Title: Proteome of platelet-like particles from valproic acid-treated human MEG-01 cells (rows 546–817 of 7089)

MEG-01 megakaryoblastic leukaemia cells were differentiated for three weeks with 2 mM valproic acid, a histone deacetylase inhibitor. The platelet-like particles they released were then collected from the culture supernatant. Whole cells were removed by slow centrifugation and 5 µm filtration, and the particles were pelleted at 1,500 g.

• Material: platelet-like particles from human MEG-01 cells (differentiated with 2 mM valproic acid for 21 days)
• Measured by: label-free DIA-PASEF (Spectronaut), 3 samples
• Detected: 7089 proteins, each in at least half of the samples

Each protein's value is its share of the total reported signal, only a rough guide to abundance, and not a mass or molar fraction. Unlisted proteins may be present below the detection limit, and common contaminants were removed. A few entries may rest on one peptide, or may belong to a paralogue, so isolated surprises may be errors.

• Acidic leucine-rich nuclear phosphoprotein 32 family member A (ANP32A) [P39687]	0.037%
• Phosphatidylinositol-3-phosphatase SAC1 (SACM1L) [Q9NTJ5]	0.036%
• Leukocyte surface antigen CD53 (CD53) [P19397]	0.036%
• Protein transport protein Sec61 subunit beta (SEC61B) [P60468]	0.036%
• Gamma-glutamyl hydrolase (GGH) [Q92820]	0.036%
• NADH dehydrogenase [ubiquinone] 1 beta subcomplex subunit 11, mitochondrial (NDUFB11) [Q9NX14]	0.036%
• Endoplasmic reticulum resident protein 29 (ERP29) [P30040]	0.036%
• Carbonyl reductase [NADPH] 1 (CBR1) [P16152]	0.036%
• GTP:AMP phosphotransferase AK3, mitochondrial (AK3) [Q9UIJ7]	0.036%
• Vesicle-fusing ATPase (NSF) [P46459]	0.036%
• Glutamine amidotransferase-like class 1 domain-containing protein 3, mitochondrial (GATD3) [P0DPI2]	0.036%
• Aspartate aminotransferase, cytoplasmic (GOT1) [P17174]	0.036%
• RNA-binding protein 8A (RBM8A) [Q9Y5S9]	0.036%
• Coatomer subunit beta' (COPB2) [P35606]	0.036%
• Low molecular weight phosphotyrosine protein phosphatase (ACP1) [P24666]	0.036%
• Inorganic pyrophosphatase (PPA1) [Q15181]	0.036%
• Far upstream element-binding protein 2 (KHSRP) [Q92945]	0.036%
• Histone H3-7 (H3-7) [Q5TEC6]	0.036%
• Cytochrome c1, heme protein, mitochondrial (CYC1) [P08574]	0.036%
• Leucine--tRNA ligase, cytoplasmic (LARS1) [Q9P2J5]	0.035%
• ADP-ribosylation factor-like protein 8A (ARL8A) [Q96BM9]	0.035%
• Carbonyl reductase [NADPH] 3 (CBR3) [O75828]	0.035%
• MAP7 domain-containing protein 3 (MAP7D3) [Q8IWC1]	0.035%
• Glutathione S-transferase 3, mitochondrial (MGST3) [O14880]	0.035%
• U6 snRNA-associated Sm-like protein LSm3 (LSM3) [P62310]	0.035%
• Serpin B6 (SERPINB6) [P35237]	0.035%
• NADH-cytochrome b5 reductase 1 (CYB5R1) [Q9UHQ9]	0.035%
• Lysine--tRNA ligase (KARS1) [Q15046]	0.035%
• 26S proteasome non-ATPase regulatory subunit 12 (PSMD12) [O00232]	0.035%
• Drebrin (DBN1) [Q16643]	0.035%
• CD44 antigen (CD44) [P16070]	0.034%
• Ubiquitin-like modifier-activating enzyme 1 (UBA1) [P22314]	0.034%
• Eukaryotic translation initiation factor 3 subunit A (EIF3A) [Q14152]	0.034%
• Delta(24)-sterol reductase (DHCR24) [Q15392]	0.034%
• Xaa-Pro dipeptidase (PEPD) [P12955]	0.034%
• Ubiquitin-conjugating enzyme E2 N (UBE2N) [P61088]	0.034%
• Large ribosomal subunit protein P1 (RPLP1) [P05386]	0.034%
• Coronin-1C (CORO1C) [Q9ULV4]	0.034%
• Sorting and assembly machinery component 50 homolog (SAMM50) [Q9Y512]	0.034%
• Structural maintenance of chromosomes protein 1A (SMC1A) [Q14683]	0.034%
• Elongin-B (ELOB) [Q15370]	0.034%
• SH3 domain-binding glutamic acid-rich-like protein 3 (SH3BGRL3) [Q9H299]	0.034%
• ATP-binding cassette sub-family F member 1 (ABCF1) [Q8NE71]	0.034%
• Dolichyl-diphosphooligosaccharide--protein glycosyltransferase subunit STT3A (STT3A) [P46977]	0.034%
• Lactadherin (MFGE8) [Q08431]	0.034%
• Septin-7 (SEPTIN7) [Q16181]	0.034%
• Protein CutA (CUTA) [O60888]	0.034%
• UDP-glucose:glycoprotein glucosyltransferase 1 (UGGT1) [Q9NYU2]	0.034%
• Copine-1 (CPNE1) [Q99829]	0.034%
• Aconitate hydratase, mitochondrial (ACO2) [Q99798]	0.033%
• Translin (TSN) [Q15631]	0.033%
• Solute carrier family 2, facilitated glucose transporter member 1 (SLC2A1) [P11166]	0.033%
• Retinol dehydrogenase 13 (RDH13) [Q8NBN7]	0.033%
• Transcription factor A, mitochondrial (TFAM) [Q00059]	0.033%
• Signal peptide peptidase (HM13) [Q8TCT9]	0.033%
• Large ribosomal subunit protein uL6 (RPL9) [P32969]	0.033%
• Synaptophysin-like protein 1 (SYPL1) [Q16563]	0.033%
• Band 4.1-like protein 2 (EPB41L2) [O43491]	0.033%
• Calpain-1 catalytic subunit (CAPN1) [P07384]	0.033%
• Glutaminase kidney isoform, mitochondrial (GLS) [O94925]	0.033%
• Integrin alpha-5 (ITGA5) [P08648]	0.033%
• Beta-enolase (ENO3) [P13929]	0.033%
• 26S proteasome regulatory subunit 6B (PSMC4) [P43686]	0.033%
• Signal recognition particle 14 kDa protein (SRP14) [P37108]	0.033%
• Nuclear migration protein nudC (NUDC) [Q9Y266]	0.033%
• Na(+)/H(+) exchange regulatory cofactor NHE-RF1 (NHERF1) [O14745]	0.033%
• Small ribosomal subunit protein uS19 (RPS15) [P62841]	0.033%
• Caveolae-associated protein 1 (CAVIN1) [Q6NZI2]	0.032%
• NADH dehydrogenase [ubiquinone] flavoprotein 1, mitochondrial (NDUFV1) [P49821]	0.032%
• Flotillin-2 (FLOT2) [Q14254]	0.032%
• 26S proteasome regulatory subunit 4 (PSMC1) [P62191]	0.032%
• Dystonin (DST) [Q03001]	0.032%
• Peroxiredoxin-like 2A (PRXL2A) [Q9BRX8]	0.032%
• Annexin A11 (ANXA11) [P50995]	0.032%
• Cytosolic non-specific dipeptidase (CNDP2) [Q96KP4]	0.032%
• Small ubiquitin-related modifier 3 (SUMO3) [P55854]	0.032%
• Cytochrome c oxidase subunit 7A2, mitochondrial (COX7A2) [P14406]	0.032%
• Proteasome subunit alpha type-4 (PSMA4) [P25789]	0.032%
• Membrane-bound acylglycerophosphatidylinositol O-acyltransferase MBOAT7 (MBOAT7) [Q96N66]	0.032%
• 26S proteasome non-ATPase regulatory subunit 2 (PSMD2) [Q13200]	0.032%
• Serine--tRNA ligase, cytoplasmic (SARS1) [P49591]	0.032%
• Mitochondrial import inner membrane translocase subunit TIM50 (TIMM50) [Q3ZCQ8]	0.032%
• Protein arginine N-methyltransferase 5 (PRMT5) [O14744]	0.032%
• Protein transport protein Sec61 subunit gamma (SEC61G) [P60059]	0.032%
• MICOS complex subunit MIC19 (CHCHD3) [Q9NX63]	0.032%
• Spermidine synthase (SRM) [P19623]	0.032%
• Tripeptidyl-peptidase 2 (TPP2) [P29144]	0.032%
• Poly [ADP-ribose] polymerase 1 (PARP1) [P09874]	0.031%
• X-ray repair cross-complementing protein 5 (XRCC5) [P13010]	0.031%
• Signal transducer and activator of transcription 1-alpha/beta (STAT1) [P42224]	0.031%
• Regulator of chromosome condensation (RCC1) [P18754]	0.031%
• Tyrosine-protein phosphatase non-receptor type 1 (PTPN1) [P18031]	0.031%
• Putative cytochrome b-c1 complex subunit Rieske-like protein 1 (UQCRFS1P1) [P0C7P4]	0.031%
• Heterogeneous nuclear ribonucleoprotein D-like (HNRNPDL) [O14979]	0.031%
• Aminoacyl tRNA synthase complex-interacting multifunctional protein 2 (AIMP2) [Q13155]	0.031%
• Aldehyde dehydrogenase, mitochondrial (ALDH2) [P05091]	0.031%
• Eukaryotic translation initiation factor 1A, X-chromosomal (EIF1AX) [P47813]	0.031%
• Splicing factor U2AF 65 kDa subunit (U2AF2) [P26368]	0.03%
• Cytochrome c oxidase subunit 6C (COX6C) [P09669]	0.03%
• Proteasome subunit alpha type-5 (PSMA5) [P28066]	0.03%
• 26S proteasome non-ATPase regulatory subunit 7 (PSMD7) [P51665]	0.03%
• T-complex protein 1 subunit zeta (CCT6A) [P40227]	0.03%
• Peptidyl-prolyl cis-trans isomerase FKBP10 (FKBP10) [Q96AY3]	0.03%
• Cell division control protein 42 homolog (CDC42) [P60953]	0.03%
• 2-oxoglutarate dehydrogenase complex component E1 (OGDH) [Q02218]	0.03%
• Presequence protease, mitochondrial (PITRM1) [Q5JRX3]	0.03%
• Actin-related protein 2/3 complex subunit 5-like protein (ARPC5L) [Q9BPX5]	0.03%
• Sarcoplasmic/endoplasmic reticulum calcium ATPase 2 (ATP2A2) [P16615]	0.03%
• Solute carrier family 2, facilitated glucose transporter member 3 (SLC2A3) [P11169]	0.03%
• Testis-specific Y-encoded protein 9 (TSPY9/TSPY2/TSPY3/…) [A0A494C1R9]	0.03%
• Platelet-activating factor acetylhydrolase IB subunit beta (PAFAH1B1) [P43034]	0.03%
• Progranulin (GRN) [P28799]	0.03%
• Protein kinase C alpha type (PRKCA) [P17252]	0.03%
• Alpha-soluble NSF attachment protein (NAPA) [P54920]	0.03%
• F-actin-capping protein subunit alpha-2 (CAPZA2) [P47755]	0.03%
• NEDD8-conjugating enzyme Ubc12 (UBE2M) [P61081]	0.03%
• Leukocyte elastase inhibitor (SERPINB1) [P30740]	0.03%
• Paraspeckle component 1 (PSPC1) [Q8WXF1]	0.029%
• Small ribosomal subunit protein mS27 (MRPS27) [Q92552]	0.029%
• Guanine nucleotide-binding protein G(I)/G(S)/G(O) subunit gamma-12 (GNG12) [Q9UBI6]	0.029%
• Casein kinase II subunit alpha (CSNK2A1) [P68400]	0.029%
• NADH dehydrogenase [ubiquinone] 1 alpha subcomplex subunit 13 (NDUFA13) [Q9P0J0]	0.029%
• Serine/threonine-protein kinase OSR1 (OXSR1) [O95747]	0.029%
• Reticulocalbin-1 (RCN1) [Q15293]	0.029%
• ADP-ribosylation factor-like protein 2 (ARL2) [P36404]	0.029%
• Microsomal glutathione S-transferase 2 (MGST2) [Q99735]	0.029%
• ATP-dependent 6-phosphofructokinase, liver type (PFKL) [P17858]	0.029%
• Cytoplasmic FMR1-interacting protein 1 (CYFIP1) [Q7L576]	0.029%
• Succinyl-CoA:3-ketoacid coenzyme A transferase 1, mitochondrial (OXCT1) [P55809]	0.029%
• Glutathione S-transferase Mu 5 (GSTM5) [P46439]	0.029%
• Caveolae-associated protein 2 (CAVIN2) [O95810]	0.029%
• Sulfide:quinone oxidoreductase, mitochondrial (SQOR) [Q9Y6N5]	0.029%
• Parkinson disease protein 7 (PARK7) [Q99497]	0.028%
• Immunoglobulin kappa constant (IGKC) [P01834]	0.028%
• Serine/arginine-rich splicing factor 9 (SRSF9) [Q13242]	0.028%
• NADH dehydrogenase [ubiquinone] iron-sulfur protein 7, mitochondrial (NDUFS7) [O75251]	0.028%
• CD109 antigen (CD109) [Q6YHK3]	0.028%
• Translocon-associated protein subunit alpha (SSR1) [P43307]	0.028%
• Acidic leucine-rich nuclear phosphoprotein 32 family member B (ANP32B) [Q92688]	0.028%
• Mitochondrial adenyl nucleotide antiporter SLC25A24 (SLC25A24) [Q6NUK1]	0.028%
• Mitochondrial-processing peptidase subunit alpha (PMPCA) [Q10713]	0.028%
• Eukaryotic peptide chain release factor subunit 1 (ETF1) [P62495]	0.028%
• Destrin (DSTN) [P60981]	0.028%
• U1 small nuclear ribonucleoprotein 70 kDa (SNRNP70) [P08621]	0.028%
• Coatomer subunit alpha (COPA) [P53621]	0.028%
• Kinesin heavy chain isoform 5C (KIF5C) [O60282]	0.028%
• Ras-related protein Ral-A (RALA) [P11233]	0.028%
• Bifunctional phosphoribosylaminoimidazole carboxylase/phosphoribosylaminoimidazole succinocarboxamide synthetase (PAICS) [P22234]	0.028%
• Protein Niban 2 (NIBAN2) [Q96TA1]	0.028%
• Mitochondrial import receptor subunit TOM20 homolog (TOMM20) [Q15388]	0.028%
• Calumenin (CALU) [O43852]	0.027%
• Sterol carrier protein 2 (SCP2) [P22307]	0.027%
• Cytochrome c oxidase subunit 5B, mitochondrial (COX5B) [P10606]	0.027%
• Olfactory receptor 9A2 (OR9A2) [Q8NGT5]	0.027%
• Ammonium transporter Rh type A (RHAG) [Q02094]	0.027%
• Leucine-rich repeat-containing protein 40 (LRRC40) [Q9H9A6]	0.027%
• Platelet factor 4 variant (PF4V1) [P10720]	0.027%
• Microtubule-associated protein 1S (MAP1S) [Q66K74]	0.027%
• Glutathione reductase, mitochondrial (GSR) [P00390]	0.027%
• Alpha-centractin (ACTR1A) [P61163]	0.027%
• Nucleolar protein 58 (NOP58) [Q9Y2X3]	0.027%
• Beta-hexosaminidase subunit beta (HEXB) [P07686]	0.027%
• Apolipoprotein C-III (APOC3) [P02656]	0.027%
• ATP-dependent RNA helicase DDX3Y (DDX3Y) [O15523]	0.027%
• Small nuclear ribonucleoprotein Sm D2 (SNRPD2) [P62316]	0.027%
• Cullin-associated NEDD8-dissociated protein 1 (CAND1) [Q86VP6]	0.027%
• 3-hydroxyacyl-CoA dehydrogenase type-2 (HSD17B10) [Q99714]	0.027%
• Transmembrane protein 160 (TMEM160) [Q9NX00]	0.027%
• Regulator of nonsense transcripts 1 (UPF1) [Q92900]	0.027%
• Spliceosome RNA helicase DDX39B (DDX39B) [Q13838]	0.027%
• Serine/arginine-rich splicing factor 11 (SRSF11) [Q05519]	0.027%
• Small nuclear ribonucleoprotein Sm D3 (SNRPD3) [P62318]	0.027%
• Glutaryl-CoA dehydrogenase, mitochondrial (GCDH) [Q92947]	0.027%
• Rho guanine nucleotide exchange factor 1 (ARHGEF1) [Q92888]	0.027%
• Vacuolar protein sorting-associated protein 4B (VPS4B) [O75351]	0.027%
• Prolyl endopeptidase (PREP) [P48147]	0.027%
• Translocator protein (TSPO) [P30536]	0.027%
• Non-POU domain-containing octamer-binding protein (NONO) [Q15233]	0.026%
• Transcriptional activator protein Pur-alpha (PURA) [Q00577]	0.026%
• Guanine nucleotide-binding protein G(I)/G(S)/G(T) subunit beta-1 (GNB1) [P62873]	0.026%
• Tissue alpha-L-fucosidase (FUCA1) [P04066]	0.026%
• Amino acid transporter heavy chain SLC3A2 (SLC3A2) [P08195]	0.026%
• ER membrane protein complex subunit 1 (EMC1) [Q8N766]	0.026%
• Actin-histidine N-methyltransferase (SETD3) [Q86TU7]	0.026%
• S-formylglutathione hydrolase (ESD) [P10768]	0.026%
• Cytohesin-4 (CYTH4) [Q9UIA0]	0.026%
• Fibrinogen alpha chain (FGA) [P02671]	0.026%
• Protein disulfide-isomerase A5 (PDIA5) [Q14554]	0.026%
• Protein kinase C beta type (PRKCB) [P05771]	0.026%
• Small nuclear ribonucleoprotein-associated proteins B and B' (SNRPB/SNRPN) [P14678]	0.026%
• Membrane-associated progesterone receptor component 2 (PGRMC2) [O15173]	0.026%
• Histone deacetylase 1 (HDAC1) [Q13547]	0.026%
• Hsp90 co-chaperone Cdc37 (CDC37) [Q16543]	0.026%
• DNA damage-binding protein 1 (DDB1) [Q16531]	0.026%
• Testis-specific serine/threonine-protein kinase 4 (TSSK4) [Q6SA08]	0.026%
• ADP-ribose glycohydrolase MACROD1 (MACROD1) [Q9BQ69]	0.026%
• Histidine--tRNA ligase, cytoplasmic (HARS1) [P12081]	0.026%
• Rho-related GTP-binding protein RhoG (RHOG) [P84095]	0.026%
• Arginase-2, mitochondrial (ARG2) [P78540]	0.026%
• Sorting nexin-3 (SNX3) [O60493]	0.026%
• Cytoplasmic aconitate hydratase (ACO1) [P21399]	0.025%
• Dipeptidyl peptidase 2 (DPP7) [Q9UHL4]	0.025%
• 7-dehydrocholesterol reductase (DHCR7) [Q9UBM7]	0.025%
• NADH dehydrogenase [ubiquinone] 1 alpha subcomplex subunit 8 (NDUFA8) [P51970]	0.025%
• Cytoplasmic dynein 1 heavy chain 1 (DYNC1H1) [Q14204]	0.025%
• Small nuclear ribonucleoprotein G (SNRPG) [P62308]	0.025%
• Phosphatidylserine lipase ABHD16A (ABHD16A) [O95870]	0.025%
• Guanine nucleotide-binding protein G(q) subunit alpha (GNAQ) [P50148]	0.025%
• Inosine-5'-monophosphate dehydrogenase 2 (IMPDH2) [P12268]	0.025%
• Matrin-3 (MATR3) [P43243]	0.025%
• Eukaryotic translation initiation factor 2 subunit 3 (EIF2S3) [P41091]	0.025%
• Protein NipSnap homolog 1 (NIPSNAP1) [Q9BPW8]	0.025%
• Eukaryotic translation initiation factor 2 subunit 1 (EIF2S1) [P05198]	0.025%
• Ubiquitin-conjugating enzyme E2 L3 (UBE2L3) [P68036]	0.025%
• Serine/arginine-rich splicing factor 7 (SRSF7) [Q16629]	0.025%
• NADH dehydrogenase [ubiquinone] iron-sulfur protein 3, mitochondrial (NDUFS3) [O75489]	0.025%
• Serine protease HTRA2, mitochondrial (HTRA2) [O43464]	0.025%
• Ras-related protein R-Ras (RRAS) [P10301]	0.025%
• Protein disulfide-isomerase TMX3 (TMX3) [Q96JJ7]	0.025%
• Synaptogyrin-2 (SYNGR2) [O43760]	0.025%
• Histone-binding protein RBBP7 (RBBP7) [Q16576]	0.025%
• Apolipoprotein E (APOE) [P02649]	0.025%
• Nicotinate phosphoribosyltransferase (NAPRT) [Q6XQN6]	0.025%
• Bifunctional glutamate/proline--tRNA ligase (EPRS1) [P07814]	0.025%
• Mitochondrial inner membrane m-AAA protease component AFG3L2 (AFG3L2) [Q9Y4W6]	0.025%
• Gamma-interferon-inducible protein 16 (IFI16) [Q16666]	0.025%
• DNA topoisomerase 2-alpha (TOP2A) [P11388]	0.025%
• Thioredoxin-related transmembrane protein 1 (TMX1) [Q9H3N1]	0.025%
• RNA-splicing ligase RtcB homolog (RTCB) [Q9Y3I0]	0.025%
• DnaJ homolog subfamily C member 11 (DNAJC11) [Q9NVH1]	0.025%
• Inter-alpha-trypsin inhibitor heavy chain H4 (ITIH4) [Q14624]	0.025%
• Bifunctional purine biosynthesis protein ATIC (ATIC) [P31939]	0.025%
• Calcineurin B homologous protein 1 (CHP1) [Q99653]	0.024%
• Cytosolic acyl coenzyme A thioester hydrolase (ACOT7) [O00154]	0.024%
• Nicotinamide phosphoribosyltransferase (NAMPT) [P43490]	0.024%
• Ras-related protein Ral-B (RALB) [P11234]	0.024%
• V-type proton ATPase 116 kDa subunit a 1 (ATP6V0A1) [Q93050]	0.024%
• Pre-mRNA-splicing factor SLU7 (SLU7) [O95391]	0.024%
• Coagulation factor V (F5) [P12259]	0.024%
• Calbindin (CALB1) [P05937]	0.024%
• Cytochrome c oxidase subunit 1 (MT-CO1) [P00395]	0.024%
• ADP-ribosylation factor 6 (ARF6) [P62330]	0.024%
• Syntaxin-7 (STX7) [O15400]	0.024%
• Ubiquitin carboxyl-terminal hydrolase isozyme L1 (UCHL1) [P09936]	0.024%
• Filamin-B (FLNB) [O75369]	0.024%
• Chloride intracellular channel protein 2 (CLIC2) [O15247]	0.024%
• Malectin (MLEC) [Q14165]	0.024%
• Mitochondrial pyruvate carrier 2 (MPC2) [O95563]	0.024%
• Barrier-to-autointegration factor (BANF1) [O75531]	0.024%
• Serine/threonine-protein phosphatase 2A 55 kDa regulatory subunit B alpha isoform (PPP2R2A) [P63151]	0.024%
• Exportin-1 (XPO1) [O14980]	0.024%
• NADH dehydrogenase [ubiquinone] 1 alpha subcomplex subunit 11 (NDUFA11) [Q86Y39]	0.024%
• Apolipoprotein B-100 (APOB) [P04114]	0.024%
• CDGSH iron-sulfur domain-containing protein 1 (CISD1) [Q9NZ45]	0.024%
• High mobility group protein HMG-I/HMG-Y (HMGA1) [P17096]	0.024%
• Dynamin-1-like protein (DNM1L) [O00429]	0.024%
• Isocitrate dehydrogenase [NADP], mitochondrial (IDH2) [P48735]	0.024%
• Proteasome activator complex subunit 2 (PSME2) [Q9UL46]	0.024%
• Sorting nexin-9 (SNX9) [Q9Y5X1]	0.023%
• Small ribosomal subunit protein eS24 (RPS24) [P62847]	0.023%
• Serpin B9 (SERPINB9) [P50453]	0.023%
• ADP-ribosylation factor-like protein 3 (ARL3) [P36405]	0.023%
• Dynamin-2 (DNM2) [P50570]	0.023%
• D-3-phosphoglycerate dehydrogenase (PHGDH) [O43175]	0.023%
• Tyrosine-protein kinase Lyn (LYN) [P07948]	0.023%
• Protein S100-A11 (S100A11) [P31949]	0.023%
• Ubiquitin-like protein ISG15 (ISG15) [P05161]	0.023%
• Leukocyte surface antigen CD47 (CD47) [Q08722]	0.023%
• S-phase kinase-associated protein 1 (SKP1) [P63208]	0.023%
• SUMO-conjugating enzyme UBC9 (UBE2I) [P63279]	0.023%
• Apoptosis inhibitor 5 (API5) [Q9BZZ5]	0.023%
• S-adenosylmethionine synthase isoform type-2 (MAT2A) [P31153]	0.023%